## Aacs (Acetoacetyl-CoA synthetase), Mus musculus (entries 1 to 195 of 391)

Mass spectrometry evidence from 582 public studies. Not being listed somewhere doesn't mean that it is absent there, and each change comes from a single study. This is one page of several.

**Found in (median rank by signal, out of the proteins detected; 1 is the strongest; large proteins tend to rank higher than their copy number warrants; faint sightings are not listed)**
  cortical astrocytes: no. 270 of 6500 (1 study)
  N9 microglia: no. 300 of 6300 (1 study)
  gonadal adipose tissue: no. 370 of 6400 (1 study)
  C2C12 cells: no. 380 of 6100 (2 studies, 280 to 470)
  podocytes: no. 440 of 7400 (1 study)
  mast cells: no. 420 of 6600 (1 study)
  subcutaneous white adipose tissue: no. 410 of 6100 (3 studies, 250 to 540)
  adipose tissue: no. 460 of 6500 (1 study)
  BMA3.1A7 cells: no. 520 of 5500 (1 study)
  intestinal crypts: no. 470 of 4100 (1 study)
  MutuDC cells: no. 600 of 6400 (1 study)
  sciatic nerve: no. 560 of 5500 (6 studies, 280 to 1500)
  brown adipose tissue: no. 510 of 3800 (12 studies, middle half 330 to 660)
  skin fibroblasts: no. 610 of 5400 (1 study)
  intestinal organoids: no. 570 of 4600 (3 studies, 250 to 660)
  LM3 cells: no. 640 of 5800 (1 study)
  peripheral nerve: no. 470 of 2900 (1 study)
  B16 cells: no. 650 of 5600 (1 study)
  hippocampal neurons: no. 780 of 7300 (2 studies, 670 to 890)
  lymph node T cells: no. 770 of 7000 (1 study)
  spinal cord stem cell cultures: no. 660 of 4900 (1 study)
  CLU177 cells: no. 610 of 4100 (1 study)
  cytotoxic T cells: no. 780 of 6600 (5 studies, 710 to 1400)
  ML-1 cells: no. 830 of 7000 (1 study)
  spinal cord neural stem cells: no. 730 of 5400 (1 study)
  colon (Mus musculus with Citrobacter rodentium): no. 700 of 4700 (1 study)
  activated B cells: no. 900 of 7800 (2 studies, 780 to 1000)
  reprogrammed hepatocytes: no. 650 of 3800 (1 study)
  tenocytes: no. 830 of 6200 (1 study)
  NIH-3T3 cells: no. 700 of 4300 (9 studies, middle half 500 to 750)
  B16-F10 cells: no. 920 of 7400 (1 study)
  neural progenitor cells: no. 770 of 4600 (2 studies, 590 to 950)
  distal colon: no. 880 of 6000 (1 study)
  immortalized macrophages: no. 810 of 4900 (1 study)
  NSC-34 cells: no. 960 of 6300 (1 study)
  T-cell blasts: no. 780 of 4100 (1 study)
  lymph node fibroblastic reticular cells: no. 640 of 2800 (1 study)
  pericytes: no. 870 of 5000 (1 study)
  Pfa1 cells: no. 790 of 4100 (1 study)
  kidney tubules: no. 970 of 6100 (2 studies, 930 to 1000)
  large intestine: no. 1100 of 7300 (1 study)
  bEnd.3 cells: no. 920 of 5300 (2 studies, 860 to 980)
  type II pneumocytes: no. 500 of 1600 (1 study)
  embryonic fibroblasts: no. 890 of 5000 (25 studies, middle half 710 to 1000)
  neocortex: no. 920 of 5100 (1 study)
  Hoxb8-derived neutrophils: no. 800 of 3900 (1 study)
  preosteoclasts: no. 960 of 5600 (1 study)
  γδT17 cells: no. 1000 of 6100 (1 study)
  epididymal white adipose tissue: no. 910 of 4800 (5 studies, 330 to 1000)
  IMG microglial cells: no. 1200 of 7700 (2 studies)
  proximal colon: no. 1000 of 5900 (1 study)
  LLC cells: no. 1000 of 5500 (1 study)
  CT26 cells: no. 630 of 2100 (1 study)
  kidney: no. 1000 of 5200 (23 studies, middle half 670 to 1200)
  MEF cells: no. 1000 of 5100 (1 study)
  C2C12 myoblasts: no. 580 of 1700 (1 study)
  lung fibroblasts: no. 1200 of 7100 (1 study)
  cortical neurons (Mus musculus with West Nile virus): no. 1000 of 4800 (1 study)
  colon epithelial cells: no. 1000 of 4700 (5 studies, 950 to 2100)
  NCU10K cells: no. 880 of 3600 (1 study)
  Y1 cells: no. 860 of 3400 (1 study)
  cortical neurons: no. 1000 of 4900 (9 studies, middle half 890 to 1300)
  ileum: no. 1200 of 6100 (1 study)
  Th2 cells: no. 1300 of 7200 (2 studies, 1000 to 1500)
  macrophages: no. 1100 of 5500 (2 studies, 960 to 1200)
  Ba/F3 cells: no. 1000 of 4900 (3 studies, 770 to 1400)
  tear fluid: no. 550 of 1300 (2 studies, 530 to 570)
  J774A.1 cells: no. 1200 of 5900 (1 study)
  MPC3 cells: no. 770 of 2500 (1 study)
  fibroblasts: no. 1200 of 6400 (2 studies, 840 to 1600)
  Hepa 1-6 cells: no. 1200 of 6100 (2 studies, 650 to 1800)
  hepatocellular carcinoma tumor: no. 520 of 1100 (1 study)
  embryo head: no. 1300 of 7400 (1 study)
  liver: no. 1100 of 4800 (83 studies, middle half 840 to 1500)
  lung adenocarcinoma cells: no. 1200 of 5500 (1 study)
  activated splenocytes: no. 1100 of 5000 (1 study)
  calvarial osteoblasts: no. 1100 of 4800 (1 study)
  retinal progenitor cells: no. 1100 of 4700 (1 study)
  pancreatic cancer cells: no. 1300 of 7100 (1 study)
  iKras PDAC cells: no. 1100 of 5100 (1 study)
  Th17 cells: no. 1100 of 4600 (2 studies, 1000 to 1100)
  glomeruli: no. 1600 of 9700 (1 study)
  Pfa1 embryonic fibroblasts: no. 720 of 1900 (1 study)
  kidney medullary cells: no. 1100 of 4200 (1 study)
  small cell lung cancer cells: no. 1300 of 5700 (1 study)
  pancreatic cancer organoids: no. 1200 of 5100 (1 study)
  cortical cultures: no. 1100 of 4200 (1 study)
  gastric epithelial cells: no. 1100 of 4400 (1 study)
  colon: no. 990 of 3400 (11 studies, middle half 810 to 1100)
  hematopoietic progenitor cells: no. 1400 of 6600 (1 study)
  bone marrow-derived macrophages: no. 1300 of 5600 (10 studies, middle half 820 to 1800)
  cortical cultures (Mus musculus with Human alphaherpesvirus 1): no. 1100 of 4100 (1 study)
  posterior presomitic mesoderm: no. 1500 of 7400 (1 study)
  stomach: no. 1600 of 7700 (3 studies, 1400 to 2300)
  CD8+ T cells: no. 1400 of 6500 (14 studies, middle half 910 to 1800)
  RAW264.7 cells: no. 1300 of 5300 (3 studies, 990 to 2000)
  somites: no. 1600 of 7500 (1 study)
  gonadal white adipose tissue: no. 580 of 1000 (1 study)
  subcutaneous adipose tissue: no. 1400 of 6200 (2 studies)
  bone marrow inflammatory monocytes: no. 1500 of 6700 (1 study)
  AML12 cells: no. 1200 of 4100 (3 studies, 990 to 1500)
  hippocampal slice culture: no. 770 of 1800 (1 study)
  pulmonary artery smooth muscle cells: no. 870 of 2200 (1 study)
  cerebellum: no. 1400 of 6000 (5 studies, 860 to 3700)
  cortico-hippocampal neurons: no. 1200 of 3800 (1 study)
  dorsal root ganglion: no. 1700 of 7900 (3 studies, 1600 to 1900)
  primary myoblasts: no. 1500 of 6000 (1 study)
  C2C12 myotubes: no. 1100 of 3700 (4 studies, 760 to 1900)
  cancer-associated fibroblasts: no. 1400 of 5500 (1 study)
  MH22a cells: no. 1500 of 6300 (1 study)
  embryonic cerebral cortex: no. 1500 of 6200 (2 studies, 1100 to 1900)
  primary hepatocytes: no. 1300 of 4900 (2 studies, 940 to 1700)
  Hoxb8-derived macrophages: no. 1400 of 5100 (2 studies, 890 to 1800)
  Hoxb8-FL cells: no. 980 of 2600 (1 study)
  anterior presomitic mesoderm: no. 1700 of 7500 (1 study)
  CD4+ T cells: no. 1600 of 7100 (7 studies, 960 to 3400)
  immortalized bone marrow-derived macrophages: no. 1400 of 5100 (3 studies, 790 to 2900)
  Paneth cells: no. 1300 of 4600 (1 study)
  back skin: no. 1200 of 3600 (1 study)
  jejunum: no. 1600 of 6700 (2 studies, 1200 to 2000)
  blastocyst: no. 1300 of 4400 (3 studies, 1300 to 2800)
  neural stem cells: no. 1300 of 4000 (3 studies, 990 to 2100)
  small intestine epithelium: no. 1300 of 4200 (2 studies, 1200 to 1500)
  colonic mucus: no. 780 of 1500 (1 study)
  neuroblastoma tumor: no. 1800 of 8200 (2 studies, 1500 to 2200)
  monocytic MDSCs: no. 880 of 1900 (1 study)
  B cells: no. 1700 of 6800 (2 studies, 960 to 2400)
  AML cells: no. 1500 of 5600 (1 study)
  saliva: no. 1100 of 2700 (1 study)
  lung tumor: no. 1500 of 5000 (2 studies)
  lung tumor-derived cells: no. 920 of 1800 (1 study)
  midbrain: no. 1500 of 5100 (1 study)
  natural killer cells: no. 1500 of 4600 (2 studies, 710 to 2200)
  paw skin: no. 1800 of 6900 (2 studies)
  induced regulatory T cells: no. 1300 of 3800 (1 study)
  activated CD4+ T cells: no. 1500 of 4600 (2 studies, 1100 to 1900)
  bone marrow-derived dendritic cells: no. 1200 of 2900 (2 studies, 1100 to 1200)
  thalamus: no. 2100 of 8800 (1 study)
  spinal cord: no. 1300 of 3500 (3 studies, 760 to 2500)
  skin: no. 1100 of 2600 (3 studies, 1100 to 1700)
  alveolar macrophages: no. 1400 of 4000 (1 study)
  activated T cells: no. 1100 of 2300 (1 study)
  E0771 cells: no. 1700 of 6000 (1 study)
  Paneth cells (Mus musculus with Salmonella enterica): no. 1500 of 4600 (1 study)
  pluripotent stem cells: no. 1900 of 7000 (1 study)
  astrocytes: no. 1900 of 6800 (2 studies, 400 to 3400)
  mIMCD-3 cells: no. 1600 of 5100 (2 studies, 1000 to 2300)
  BV-2 cells: no. 1800 of 6100 (4 studies, 1600 to 2200)
  head: no. 1800 of 5800 (1 study)
  cecum: no. 1500 of 4200 (1 study)
  visceral adipose tissue: no. 1900 of 6300 (2 studies, 1400 to 2300)
  cultured hippocampal neurons: no. 1600 of 4400 (1 study)
  nucleus pulposus: no. 1600 of 4300 (1 study)
  bone marrow: no. 2100 of 7600 (2 studies, 1400 to 2800)
  3T3-L1 adipocytes: no. 1300 of 3000 (1 study)
  naive CD4+ T cells: no. 1600 of 4500 (1 study)
  Hoxb8 progenitor cells: no. 1700 of 4800 (1 study)
  bone marrow-derived dendritic cells (Mus musculus with Murine coronavirus): no. 1200 of 2600 (1 study)
  muscle stem cells: no. 1900 of 5900 (2 studies, 520 to 3300)
  primary neurons: no. 2400 of 9200 (1 study)
  cardiac endothelial cells: no. 1200 of 2100 (1 study)
  muscle: no. 1500 of 3500 (1 study)
  morula: no. 1700 of 4300 (2 studies, 1100 to 2300)
  lens fiber cells: no. 1200 of 2300 (1 study)
  blood plasma: no. 1100 of 1900 (2 studies, 990 to 1200)
  hepatocytes: no. 1800 of 5300 (4 studies, 870 to 4100)
  granulosa cells: no. 1400 of 3200 (1 study)
  gastruloids: no. 1800 of 5000 (1 study)
  RAW264.7 cells (Mus musculus with Streptococcus suis): no. 1400 of 2800 (1 study)
  blood progenitor cells: no. 2300 of 8300 (1 study)
  EpH4 cells: no. 1100 of 1800 (1 study)
  dentate gyrus: no. 1800 of 4700 (1 study)
  ear dermis: no. 1200 of 2000 (1 study)
  prefrontal cortex: no. 2000 of 5600 (4 studies, 1800 to 2400)
  intestinal epithelial cells: no. 2300 of 7300 (1 study)
  nucleus accumbens: no. 2000 of 5400 (1 study)
  thymus: no. 2400 of 7800 (3 studies, 2100 to 2800)
  cortex: no. 2200 of 6700 (1 study)
  T cells: no. 2100 of 6100 (3 studies, 740 to 3200)
  Neuro-2a cells: no. 2300 of 7200 (2 studies, 1500 to 3200)
  MIN6 cells: no. 2100 of 5600 (2 studies, 1200 to 2900)
  GT1-7 cells: no. 1700 of 3700 (1 study)
  lung neutrophils: no. 1800 of 4200 (1 study)
  intestine: no. 2200 of 6200 (2 studies, 1600 to 2800)
  bone marrow neutrophils: no. 1800 of 4100 (2 studies, 1500 to 2100)
  tendon: no. 1700 of 3600 (1 study)
  thoracic aorta: no. 2500 of 7900 (1 study)
  fetal liver HSPCs: no. 1700 of 3800 (1 study)
  spermatogonia: no. 2400 of 7300 (1 study)
  aorta: no. 1900 of 4400 (3 studies, 1500 to 2400)
  sublingual gland: no. 1800 of 3900 (1 study)
  forebrain excitatory neurons: no. 2000 of 4700 (1 study)
  TtT/GF cells: no. 1300 of 2000 (1 study)
  CGR8 cells: no. 2300 of 6000 (1 study)
  cultured microglia: no. 2500 of 7000 (1 study)